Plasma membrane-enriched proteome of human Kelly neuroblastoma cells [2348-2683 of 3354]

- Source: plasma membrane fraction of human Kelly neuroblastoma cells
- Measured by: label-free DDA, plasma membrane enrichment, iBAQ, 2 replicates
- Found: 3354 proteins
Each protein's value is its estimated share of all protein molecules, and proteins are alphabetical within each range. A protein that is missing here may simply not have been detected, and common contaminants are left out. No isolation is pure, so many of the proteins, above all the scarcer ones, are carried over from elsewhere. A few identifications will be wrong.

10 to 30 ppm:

| gene | protein name | known location |
| --- | --- | --- |
| ABCF2 | ATP-binding cassette sub-family F member 2 |  |
| ABHD10 | Palmitoyl-protein thioesterase ABHD10, mitochondrial | mitochondrion |
| ABHD16A | Phosphatidylserine lipase ABHD16A | membrane |
| ACBD5 | Acyl-CoA-binding domain-containing protein 5 | peroxisome |
| ADAM15 | Disintegrin and metalloproteinase domain-containing protein 15 | endomembrane system and cell junction |
| ADAM17 | Disintegrin and metalloproteinase domain-containing protein 17 | cell membrane |
| ADAR | Double-stranded RNA-specific adenosine deaminase | cytoplasm and nucleus |
| ADCYAP1R1 | Pituitary adenylate cyclase-activating polypeptide type I receptor | cell membrane |
| ADGRA2 | Adhesion G protein-coupled receptor A2 | cell membrane and cell projection |
| AGFG1 | Arf-GAP domain and FG repeat-containing protein 1 | nucleus and cytoplasmic vesicle |
| AHCYL2 | Adenosylhomocysteinase 3 | cytoplasm and microsome |
| AIFM2 | Ferroptosis suppressor protein 1 | lipid droplet and cell membrane |
| AK1 | Adenylate kinase isoenzyme 1 | cytoplasm |
| AK3 | GTP:AMP phosphotransferase AK3, mitochondrial | mitochondrion |
| AK4 | Adenylate kinase 4, mitochondrial | mitochondrion |
| ALDH1B1 | Aldehyde dehydrogenase X, mitochondrial | mitochondrion |
| ALG13 | UDP-N-acetylglucosamine transferase subunit ALG13 | endoplasmic reticulum |
| AMFR | E3 ubiquitin-protein ligase AMFR | endoplasmic reticulum |
| AP3B1 | AP-3 complex subunit beta-1 | cytoplasmic vesicle and clathrin-coated vesicle membrane |
| AP5Z1 | AP-5 complex subunit zeta-1 | cytoplasm and nucleus |
| APLP1 | Amyloid beta precursor like protein 1 | cell membrane and cytoplasm |
| APOE | Apolipoprotein E | secreted and extracellular space |
| ARFGAP1 | ADP-ribosylation factor GTPase-activating protein 1 | cytoplasm and Golgi |
| ARMH3 | Armadillo-like helical domain-containing protein 3 | Golgi and cytoplasm |
| ATAD2 | ATPase family AAA domain-containing protein 2 | nucleus |
| ATP8B2 | Phospholipid-transporting ATPase ID | cell membrane and endoplasmic reticulum |
| ATP9A | Probable phospholipid-transporting ATPase IIA | early endosome membrane and recycling endosome membrane |
| B3GALNT2 | UDP-GalNAc:beta-1,3-N-acetylgalactosaminyltransferase 2 | Golgi and endoplasmic reticulum |
| B4GALNT1 | Beta-1,4 N-acetylgalactosaminyltransferase 1 | Golgi |
| B4GALT3 | Beta-1,4-galactosyltransferase 3 | Golgi |
| B4GALT4 | Beta-1,4-galactosyltransferase 4 | Golgi and secreted |
| BCAS3 | BCAS3 microtubule associated cell migration factor | nucleus and cytoplasm |
| BCCIP | BRCA2 and CDKN1A-interacting protein | nucleus and cytoplasm |
| C1orf226 | Uncharacterized protein C1orf226 |  |
| CBARP | Voltage-dependent calcium channel beta subunit-associated regulatory protein | cytoplasmic vesicle and secretory vesicle |
| CCDC77 | Coiled-coil domain-containing protein 77 |  |
| CDH13 | Cadherin-13 | cell membrane and cytoplasm |
| CELSR2 | Cadherin EGF LAG seven-pass G-type receptor 2 | cell membrane |
| CHD4 | Chromodomain-helicase-DNA-binding protein 4 | nucleus and cytoplasm |
| CHST2 | Carbohydrate sulfotransferase 2 | Golgi |
| CLCN4 | H(+)/Cl(-) exchange transporter 4 | early endosome membrane and late endosome membrane |
| CLNS1A | Methylosome subunit pICln | cytoplasm and cytosol |
| CNNM2 | Metal transporter CNNM2 | cell membrane |
| CNOT1 | CCR4-NOT transcription complex subunit 1 | cytoplasm and p-body |
| COG6 | Conserved oligomeric Golgi complex subunit 6 | Golgi |
| COPS4 | COP9 signalosome complex subunit 4 | cytoplasm and nucleus |
| COPS5 | COP9 signalosome complex subunit 5 | cytoplasm and cytosol |
| CRACR2A | EF-hand calcium-binding domain-containing protein 4B | cytoplasm and cytoskeleton |
| CRKL | Crk-like protein |  |
| CSTF3 | Cleavage stimulation factor subunit 3 | nucleus |
| CTDSPL | CTD small phosphatase-like protein | nucleus |
| CTNNBL1 | Beta-catenin-like protein 1 | nucleus and cytoplasm |
| CUL1 | Cullin-1 |  |
| CUX1 | Protein CASP | Golgi |
| CYTH3/CYTH2 | Cytohesin-3 | cytoplasm and cytosol |
| CYTL1 | Cytokine-like protein 1 | secreted |
| DDX46 | Probable ATP-dependent RNA helicase DDX46 | nucleus and cajal body |
| DESI2 | Deubiquitinase DESI2 | cytoplasm |
| DHDDS | Dehydrodolichyl diphosphate synthase complex subunit DHDDS | endoplasmic reticulum |
| DHRS7B | Dehydrogenase/reductase SDR family member 7B | endoplasmic reticulum |
| DHX40 | Probable ATP-dependent RNA helicase DHX40 |  |
| DIMT1 | Dimethyladenosine transferase | nucleus and nucleoplasm |
| DIP2A | Disco-interacting protein 2 homolog A | cell membrane and mitochondrion |
| DNM2 | Dynamin-2 | cytoplasm and cytoskeleton |
| DTD1 | D-aminoacyl-tRNA deacylase 1 | nucleus and cytoplasm |
| DTNB | Dystrobrevin beta | cytoplasm and postsynaptic density |
| EBF3 | Transcription factor COE3 | nucleus |
| EDC3 | Enhancer of mRNA-decapping protein 3 | cytoplasm and p-body |
| EDF1 | Endothelial differentiation-related factor 1 | cytoplasm and nucleus |
| EI24 | Etoposide-induced protein 2.4 homolog | nucleus and cytoplasm |
| EIF2B4 | Translation initiation factor eIF2B subunit delta | cytoplasm and cytosol |
| EIF4A2 | Eukaryotic initiation factor 4A-II |  |
| EIF4G2 | Eukaryotic translation initiation factor 4 gamma 2 |  |
| ENTPD7 | Ectonucleoside triphosphate diphosphohydrolase 7 | cytoplasmic vesicle membrane |
| EPHA7 | Ephrin type-A receptor 7 | cell membrane |
| ETFDH | Electron transfer flavoprotein-ubiquinone oxidoreductase, mitochondrial | mitochondrion |
| EXOSC8 | Exosome complex component RRP43 | cytoplasm and nucleus |
| EXT2 | Exostosin-2 | Golgi and endoplasmic reticulum |
| FAF1 | FAS-associated factor 1 | nucleus |
| FAM98A | Protein FAM98A |  |
| FARP2 | FERM, ARHGEF and pleckstrin domain-containing protein 2 |  |
| FBXO22 | F-box only protein 22 | cytoplasm and nucleus |
| FBXO7 | F-box only protein 7 | cytoplasm and nucleus |
| FKBP15 | FK506-binding protein 15 | cytoplasm and cell projection |
| FLNC | Filamin-C | cytoplasm and membrane |
| FNDC3B | Fibronectin type III domain-containing protein 3B | membrane |
| FZD3 | Frizzled-3 | membrane and cell membrane |
| GEMIN6 | Gem-associated protein 6 | nucleus and nucleoplasm |
| GGCX | Vitamin K-dependent gamma-carboxylase | endoplasmic reticulum |
| GHDC | GH3 domain-containing protein | endoplasmic reticulum and nucleus |
| GIT1 | ARF GTPase-activating protein GIT1 | cytoplasm and synapse |
| GLT8D1 | Glycosyltransferase 8 domain-containing protein 1 | membrane |
| GPN1 | GPN-loop GTPase 1 | cytoplasm and nucleus |
| GPN3 | GPN-loop GTPase 3 |  |
| GPR155 | Lysosomal cholesterol signaling protein | lysosome |
| GPRC5B | G-protein coupled receptor family C group 5 member B | cell membrane and cytoplasmic vesicle membrane |
| GPSM2 | G-protein-signaling modulator 2 | cytoplasm and cell cortex |
| HAUS6 | HAUS augmin-like complex subunit 6 | cytoplasm and cytoskeleton |
| HIBADH | 3-hydroxyisobutyrate dehydrogenase, mitochondrial | mitochondrion |
| HPDL | 4-hydroxyphenylpyruvate dioxygenase-like protein | mitochondrion |
| IDI1 | Isopentenyl-diphosphate Delta-isomerase 1 | peroxisome |
| IGDCC3 | Immunoglobulin superfamily DCC subclass member 3 | membrane |
| IGSF1 | Immunoglobulin superfamily member 1 | membrane and secreted |
| IMPA1 | Inositol monophosphatase 1 | cytoplasm |
| JAKMIP1 | Janus kinase and microtubule-interacting protein 1 | cytoplasm and cytoskeleton |
| KEAP1 | Kelch-like ECH-associated protein 1 | cytoplasm and nucleus |
| KIF11 | Kinesin-like protein KIF11 | cytoplasm and cytoskeleton |
| KNTC1 | Kinetochore-associated protein 1 | cytoplasm and nucleus |
| LIMA1 | LIM domain and actin-binding protein 1 | cytoplasm and cell junction |
| LOXL3 | Lysyl oxidase homolog 3 | secreted and extracellular space |
| LPL | Lipoprotein lipase | cell membrane and secreted |
| LRRTM1 | Leucine-rich repeat transmembrane neuronal protein 1 | cell membrane and postsynaptic cell membrane |
| LSM14A | Protein LSM14 homolog A | cytoplasm and p-body |
| LUC7L | Putative RNA-binding protein Luc7-like 1 |  |
| MACROD1 | ADP-ribose glycohydrolase MACROD1 | nucleus |
| MAP2 | Microtubule-associated protein 2 | cytoplasm and cytoskeleton |
| MAPK1 | Mitogen-activated protein kinase 1 | cytoplasm and cytoskeleton |
| MARCHF6 | E3 ubiquitin-protein ligase MARCHF6 | endoplasmic reticulum |
| MCM4 | DNA replication licensing factor MCM4 | nucleus and chromosome |
| MCTS1 | Malignant T-cell-amplified sequence 1 | cytoplasm |
| METTL9 | Protein-L-histidine N-pros-methyltransferase | endoplasmic reticulum and mitochondrion |
| MGAT1 | Alpha-1,3-mannosyl-glycoprotein 2-beta-N-acetylglucosaminyltransferase | Golgi and cytoplasm |
| MGMT | Methylated-DNA--protein-cysteine methyltransferase | nucleus |
| MLH1 | DNA mismatch repair protein Mlh1 | nucleus and chromosome |
| MORF4L1 | Mortality factor 4-like protein 1 | nucleus |
| MOSPD2 | Motile sperm domain-containing protein 2 | endoplasmic reticulum |
| MPP1 | 55 kDa erythrocyte membrane protein | cell membrane and cell projection |
| MRPL15 | Large ribosomal subunit protein uL15m | mitochondrion |
| MRPL20 | Large ribosomal subunit protein bL20m | mitochondrion |
| MRPL3 | Large ribosomal subunit protein uL3m | mitochondrion |
| MRPS16 | Small ribosomal subunit protein bS16m | mitochondrion |
| MRPS22 | Small ribosomal subunit protein mS22 | mitochondrion |
| MRPS26 | Small ribosomal subunit protein mS26 | mitochondrion |
| MRPS30 | Large ribosomal subunit protein mL65 | mitochondrion |
| MRPS34 | Small ribosomal subunit protein mS34 | mitochondrion |
| MRPS35 | Small ribosomal subunit protein mS35 | mitochondrion |
| MRPS9 | Small ribosomal subunit protein uS9m | mitochondrion |
| MRS2 | Magnesium transporter MRS2 homolog, mitochondrial | mitochondrion |
| MTHFD1L | Monofunctional C1-tetrahydrofolate synthase, mitochondrial | mitochondrion |
| MVB12B | Multivesicular body subunit 12B | endosome and late endosome membrane |
| NAA10 | N-alpha-acetyltransferase 10 | cytoplasm and nucleus |
| NAA50 | N-alpha-acetyltransferase 50 | cytoplasm and nucleus |
| NAGPA | N-acetylglucosamine-1-phosphodiester alpha-N-acetylglucosaminidase | Golgi |
| NCAPH | Condensin complex subunit 2 | nucleus and cytoplasm |
| NCBP1 | Nuclear cap-binding protein subunit 1 | nucleus and cytoplasm |
| NCDN | Neurochondrin | cytoplasm and cytosol |
| NCOA4 | Nuclear receptor coactivator 4 | cytoplasmic vesicle and autophagosome |
| NDRG1 | Protein NDRG1 | cytoplasm and cytosol |
| NES | Nestin |  |
| NETO2 | Neuropilin and tolloid-like protein 2 | membrane |
| NIT2 | Omega-amidase NIT2 | cytoplasm |
| NLGN2 | Neuroligin-2 | cell membrane and postsynaptic cell membrane |
| NOC3L | Nucleolar complex protein 3 homolog | nucleus and nucleolus |
| NOP2 | 28S rRNA (cytosine(4447)-C(5))-methyltransferase | nucleus and nucleolus |
| NPEPPS | Puromycin-sensitive aminopeptidase | cytoplasm and cytosol |
| NUMB | Protein numb homolog | cell membrane and endosome membrane |
| NUP133 | Nuclear pore complex protein Nup133 | nucleus and nuclear pore complex |
| NUP85 | Nuclear pore complex protein Nup85 | nucleus and nuclear pore complex |
| OMA1 | Metalloendopeptidase OMA1, mitochondrial | mitochondrion |
| OSBPL11 | Oxysterol-binding protein-related protein 11 | late endosome membrane and Golgi |
| PCDHB2 | Protocadherin beta-2 | cell membrane |
| PCDHB8 | Protocadherin beta-8 | cell membrane |
| PCDHGC3 | Protocadherin gamma-C3 | cell membrane |
| PCK2 | Phosphoenolpyruvate carboxykinase [GTP], mitochondrial | mitochondrion |
| PDE12 | 2',5'-phosphodiesterase 12 | mitochondrion |
| PDLIM1 | PDZ and LIM domain protein 1 | cytoplasm and cytoskeleton |
| PEX16 | Peroxisomal membrane protein PEX16 | peroxisome |
| PHOX2A | Paired mesoderm homeobox protein 2A | nucleus |
| PI4KB | Phosphatidylinositol 4-kinase beta | endomembrane system and mitochondrion |
| PICK1 | PRKCA-binding protein | cytoplasm and perinuclear region |
| PIGQ | Phosphatidylinositol N-acetylglucosaminyltransferase subunit Q | membrane |
| PLCD3 | 1-phosphatidylinositol 4,5-bisphosphate phosphodiesterase delta-3 | membrane and cytoplasm |
| PLPP6 | Polyisoprenoid diphosphate/phosphate phosphohydrolase PLPP6 | endoplasmic reticulum and nucleus |
| PLPPR2 | Phospholipid phosphatase-related protein type 2 | membrane |
| PLXND1 | Plexin-D1 | cell membrane and cell projection |
| PMVK | Phosphomevalonate kinase | cytoplasm and cytosol |
| PNPLA6 | Patatin-like phospholipase domain-containing protein 6 | endoplasmic reticulum |
| POLE4 | DNA polymerase epsilon subunit 4 | nucleus |
| POLG | DNA polymerase subunit gamma-1 | mitochondrion |
| PRKCI | Protein kinase C iota type | cytoplasm and membrane |
| PSD | PH and SEC7 domain-containing protein 1 | cell membrane and cell projection |
| PSMG1 | Proteasome assembly chaperone 1 | cytoplasm and endoplasmic reticulum |
| PTPN2 | Tyrosine-protein phosphatase non-receptor type 2 | endoplasmic reticulum and nucleus |
| PTPRS | Receptor-type tyrosine-protein phosphatase S | cell membrane and cell projection |
| PTPRU | Receptor-type tyrosine-protein phosphatase U | cell junction and cell membrane |
| PUF60 | Poly(U)-binding-splicing factor PUF60 | nucleus |
| RBM28 | RNA-binding protein 28 | nucleus and nucleolus |
| RECQL | ATP-dependent DNA helicase Q1 | nucleus |
| REEP4 | Receptor expression-enhancing protein 4 | endoplasmic reticulum |
| RELL2 | RELT-like protein 2 | cell membrane |
| RFFL | E3 ubiquitin-protein ligase rififylin | cytoplasm and cytosol |
| RFT1 | Man(5)GlcNAc(2)-PP-dolichol translocation protein RFT1 | endoplasmic reticulum |
| RGMB | Repulsive guidance molecule B | cell membrane and membrane raft |
| RIMOC1 | RAB7A-interacting MON1-CCZ1 complex subunit 1 | cytoplasm and cytosol |
| RNPEP | Aminopeptidase B | secreted |
| ROR1 | Inactive tyrosine-protein kinase transmembrane receptor ROR1 | membrane and cell projection |
| RRAGC | Ras-related GTP-binding protein C | cytoplasm and nucleus |
| RRP1B | Ribosomal RNA processing protein 1 homolog B | nucleus and nucleolus |
| RRS1 | Ribosome biogenesis regulatory protein homolog | nucleus and nucleolus |
| RTTN | Rotatin | cytoplasm and cytoskeleton |
| SCFD2 | Sec1 family domain-containing protein 2 |  |
| SDC3 | Syndecan-3 | cell membrane |
| SEC23IP | SEC23-interacting protein | cytoplasmic vesicle and copii-coated vesicle membrane |
| SEC24B | Protein transport protein Sec24B | cytoplasmic vesicle and copii-coated vesicle membrane |
| SEC24D | Protein transport protein Sec24D | cytoplasmic vesicle and copii-coated vesicle membrane |
| SELENOS | Selenoprotein S | endoplasmic reticulum and cytoplasm |
| SERINC3 | Serine incorporator 3 | cell membrane and Golgi |
| SGCE | Epsilon-sarcoglycan | cell membrane and sarcolemma |
| SGPP1 | Sphingosine-1-phosphate phosphatase 1 | endoplasmic reticulum and cell membrane |
| SLC25A20 | Mitochondrial carnitine/acylcarnitine carrier protein | mitochondrion |
| SLC29A3 | Equilibrative nucleoside transporter 3 | lysosome and late endosome membrane |
| SLC6A6 | Sodium- and chloride-dependent taurine transporter | cell membrane |
| SMAP | Small acidic protein |  |
| SMO | Protein smoothened | cell membrane and cell projection |
| SNX14 | Sorting nexin-14 | lysosome and late endosome membrane |
| SNX5 | Sorting nexin-5 | endosome and early endosome |
| SNX6 | Sorting nexin-6 | early endosome and early endosome membrane |
| SPRY2 | Protein sprouty homolog 2 | cytoplasm and cytoskeleton |
| ST6GAL1 | Beta-galactoside alpha-2,6-sialyltransferase 1 | Golgi and secreted |
| STK24 | Serine/threonine-protein kinase 24 | cytoplasm and nucleus |
| STK39 | STE20/SPS1-related proline-alanine-rich protein kinase | cytoplasm and nucleus |
| STRN | Striatin | cytoplasm and membrane |
| STRN4 | Striatin-4 | cytoplasm |
| SUN2 | SUN domain-containing protein 2 | nucleus and endosome membrane |
| SUPT16H | FACT complex subunit SPT16 | nucleus and chromosome |
| SVOP | Synaptic vesicle 2-related protein | cytoplasmic vesicle and secretory vesicle |
| SYT7 | Synaptotagmin-7 | cell membrane and presynaptic cell membrane |
| TAB1 | TGF-beta-activated kinase 1 and MAP3K7-binding protein 1 | cytoplasm and cytosol |
| TBCE | Tubulin-specific chaperone E | cytoplasm and cytoskeleton |
| TMEM132E | Transmembrane protein 132E | membrane |
| TMEM39B | Transmembrane protein 39B | endoplasmic reticulum |
| TOP2A | DNA topoisomerase 2-alpha | cytoplasm and nucleus |
| TPCN1 | Two pore channel protein 1 | lysosome and endosome membrane |
| TPRA1 | Transmembrane protein adipocyte-associated 1 | membrane |
| TRAPPC3 | Trafficking protein particle complex subunit 3 | Golgi and endoplasmic reticulum |
| TREX1 | Three-prime repair exonuclease 1 | nucleus and cytoplasm |
| TRIM2 | Tripartite motif-containing protein 2 | cytoplasm |
| TRMT10C | tRNA methyltransferase 10 homolog C | mitochondrion |
| TRMT6 | tRNA (adenine(58)-N(1))-methyltransferase non-catalytic subunit TRM6 | nucleus |
| TTC7B | Tetratricopeptide repeat protein 7B | cytoplasm and cytosol |
| TTI2 | TELO2-interacting protein 2 |  |
| TUBGCP3 | Gamma-tubulin complex component 3 | cytoplasm and cytoskeleton |
| TWF1 | Twinfilin-1 | cytoplasm and cytoskeleton |
| UBE2E2 | Ubiquitin-conjugating enzyme E2 E2 |  |
| UBE2H | Ubiquitin-conjugating enzyme E2 H |  |
| UBE2V1 | Ubiquitin-conjugating enzyme E2 variant 1 | nucleus |
| UCHL3 | Ubiquitin carboxyl-terminal hydrolase isozyme L3 | cytoplasm |
| UCK2 | Uridine-cytidine kinase 2 |  |
| UNK | RING finger protein unkempt homolog | cytoplasm |
| USE1 | Vesicle transport protein USE1 | endoplasmic reticulum |
| USP33 | Ubiquitin carboxyl-terminal hydrolase 33 | cytoplasm and perinuclear region |
| USP7 | Ubiquitin carboxyl-terminal hydrolase 7 | nucleus and cytoplasm |
| UTP18 | U3 small nucleolar RNA-associated protein 18 homolog | nucleus and nucleolus |
| VASN | Vasorin | membrane and secreted |
| VCL | Vinculin | cell membrane and cell junction |
| VPS33A | Vacuolar protein sorting-associated protein 33A | cytoplasmic vesicle and late endosome membrane |
| VPS51 | Vacuolar protein sorting-associated protein 51 homolog | Golgi and recycling endosome |
| VWA1 | von Willebrand factor A domain-containing protein 1 | secreted and extracellular space |
| WDR18 | WD repeat-containing protein 18 | nucleus and nucleolus |
| WDR45B | WD repeat domain phosphoinositide-interacting protein 3 | preautophagosomal structure and lysosome |
| WDR48 | WD repeat-containing protein 48 | nucleus and cytoplasm |
| WDR89 | WD repeat-containing protein 89 |  |
| XPO7 | Exportin-7 | cytoplasm and nucleus |
| YTHDF2 | YTH domain-containing family protein 2 | cytoplasm and cytosol |
| ZC3H15 | Zinc finger CCCH domain-containing protein 15 | cytoplasm and nucleus |
| ZC3HC1 | Zinc finger C3HC-type protein 1 | nucleus |
| ZDHHC20 | Palmitoyltransferase ZDHHC20 | Golgi and cell membrane |
| ZDHHC21 | Palmitoyltransferase ZDHHC21 | Golgi and cell membrane |
| ZFYVE1 | Zinc finger FYVE domain-containing protein 1 | Golgi and endoplasmic reticulum |
| ZNF207 | BUB3-interacting and GLEBS motif-containing protein ZNF207 | nucleus and chromosome |
| ZNF512 | Zinc finger protein 512 | nucleus |
| ZRANB2 | Zinc finger Ran-binding domain-containing protein 2 | nucleus |

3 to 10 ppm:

| gene | protein | known location |
| --- | --- | --- |
| ACVR2A | Activin receptor type-2A | cell membrane |
| ADGRL1 | Adhesion G protein-coupled receptor L1 | cell membrane and cell projection |
| ANKFY1 | Rabankyrin-5 | cytoplasm and endosome membrane |
| BYSL | Bystin | cytoplasm and nucleus |
| CCDC6 | Coiled-coil domain-containing protein 6 | cytoplasm and cytoskeleton |
| COQ9 | Ubiquinone biosynthesis protein COQ9, mitochondrial | mitochondrion |
| CSDE1 | Cold shock domain-containing protein E1 | cytoplasm and stress granule |
| DDX50 | ATP-dependent RNA helicase DDX50 | nucleus and nucleolus |
| DHTKD1 | 2-oxoadipate dehydrogenase complex component E1 | mitochondrion |
| DNAJB6 | DnaJ homolog subfamily B member 6 | cytoplasm and perinuclear region |
| DPY19L3 | Protein C-mannosyl-transferase DPY19L3 | endoplasmic reticulum |
| DR1 | Protein Dr1 | nucleus |
| EEA1 | Early endosome antigen 1 | cytoplasm and early endosome membrane |
| ENSA | Alpha-endosulfine | cytoplasm |
| ETNK1 | Ethanolamine kinase 1 | cytoplasm |
| GPATCH4 | G patch domain-containing protein 4 |  |
| HSPA4L | Heat shock 70 kDa protein 4L | cytoplasm and nucleus |
| JPH1 | Junctophilin-1 | cell membrane and endoplasmic reticulum |
| LANCL2 | LanC-like protein 2 | nucleus and cytoplasm |
| LRCH3 | DISP complex protein LRCH3 | cytoplasm |
| MCCC1 | Methylcrotonoyl-CoA carboxylase subunit alpha, mitochondrial | mitochondrion |
| MDC1 | Mediator of DNA damage checkpoint protein 1 | nucleus and chromosome |
| MLST8 | Target of rapamycin complex subunit LST8 | lysosome and cytoplasm |
| MMP16 | Matrix metalloproteinase-16 | cell membrane and secreted |
| MMS19 | MMS19 nucleotide excision repair protein homolog | nucleus and cytoplasm |
| MRPL14 | Large ribosomal subunit protein uL14m | mitochondrion |
| MRPS27 | Small ribosomal subunit protein mS27 | cytoplasm and mitochondrion |
| MTREX | Exosome RNA helicase MTR4 | nucleus and nucleoplasm |
| MYCN | N-myc proto-oncogene protein | nucleus |
| NACA | Nascent polypeptide-associated complex subunit alpha, muscle-specific form | cytoplasm and nucleus |
| NOL9 | Polynucleotide 5'-hydroxyl-kinase NOL9 | nucleus and nucleolus |
| NOMO2/NOMO3 | BOS complex subunit NOMO2 | endoplasmic reticulum |
| NSUN5 | 28S rRNA (cytosine-C(5))-methyltransferase | nucleus and nucleolus |
| NUP214 | Nuclear pore complex protein Nup214 | nucleus and nuclear pore complex |
| NUP37 | Nucleoporin Nup37 | chromosome and centromere |
| OS9 | Protein OS-9 | endoplasmic reticulum |
| PAQR7 | Membrane progestin receptor alpha | cell membrane |
| PITPNA | Phosphatidylinositol transfer protein alpha isoform | cytoplasm and nucleus |
| POLR2C | DNA-directed RNA polymerase II subunit RPB3 | nucleus |
| PPAN | Suppressor of SWI4 1 homolog | nucleus and nucleolus |
| PRKAG2 | 5'-AMP-activated protein kinase subunit gamma-2 |  |
| PRUNE1 | Exopolyphosphatase PRUNE1 | cytoplasm and nucleus |
| PSMD5 | 26S proteasome non-ATPase regulatory subunit 5 |  |
| PTP4A3 | Protein tyrosine phosphatase type IVA 3 | cell membrane and early endosome |
| PTPA | Serine/threonine-protein phosphatase 2A activator | cytoplasm and nucleus |
| RACGAP1 | Rac GTPase-activating protein 1 | nucleus and cytoplasm |
| RAI14 | Ankycorbin | cytoplasm and cytoskeleton |
| RNF144A | E3 ubiquitin-protein ligase RNF144A | cell membrane and cytoplasmic vesicle membrane |
| RNMT | mRNA cap guanine-N(7) methyltransferase | nucleus |
| SH2D3C | SH2 domain-containing protein 3C | cytoplasm and cell membrane |
| SLC35E2B/SLC35E2A | Solute carrier family 35 member E2B | membrane |
| SLC41A3 | Solute carrier family 41 member 3 | mitochondrion |
| SMARCA5 | SWI/SNF-related matrix-associated actin-dependent regulator of chromatin subfamily A member 5 | nucleus and chromosome |
| SNAP47 | Synaptosomal-associated protein 47 | endomembrane system and cytoplasm |
| SREBF2 | Sterol regulatory element-binding protein 2 | endoplasmic reticulum and Golgi |
| SUCO | SUN domain-containing ossification factor | rough endoplasmic reticulum membrane |
| TGFBR1 | TGF-beta receptor type-1 | cell membrane and cell junction |
| THBS1 | Thrombospondin-1 | secreted and cell surface |
| TNKS1BP1 | 182 kDa tankyrase-1-binding protein | nucleus and cytoplasm |
| TOP2B | DNA topoisomerase 2-beta | nucleus and nucleolus |
| TTC17 | Tetratricopeptide repeat protein 17 | cytoplasm and cell membrane |
| TTC39C | Tetratricopeptide repeat protein 39C |  |
| TXLNG | Gamma-taxilin | nucleus and cytoplasm |
| WDR35 | WD repeat-containing protein 35 | cytoplasm and cytoskeleton |